sptbn2 Spectrin beta chain in Xenopus tropicalis [A0A8J0SD73]

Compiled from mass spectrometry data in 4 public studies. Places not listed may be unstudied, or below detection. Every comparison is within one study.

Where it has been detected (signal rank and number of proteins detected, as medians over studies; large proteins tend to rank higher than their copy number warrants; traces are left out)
• toe tip with claw; rank 130 of 2100 (1 study)
• stratum corneum; rank 62 of 290 (1 study)
• toe tip; rank 320 of 2300 (1 study)
• back skin; rank 340 of 2100 (1 study)
• embryo; rank 420 of 1900 (1 study)

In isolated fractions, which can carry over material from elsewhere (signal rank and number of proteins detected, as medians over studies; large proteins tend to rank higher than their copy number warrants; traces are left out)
• skin, stratum corneum; rank 31 of 1200 (1 study)

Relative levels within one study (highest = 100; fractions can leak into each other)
• toe tip with claw 100, back skin 29, toe tip 28

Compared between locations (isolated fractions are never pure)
• Xenopus tropicalis | clawed inner toe tips vs back skin | 3.1× higher (n=3)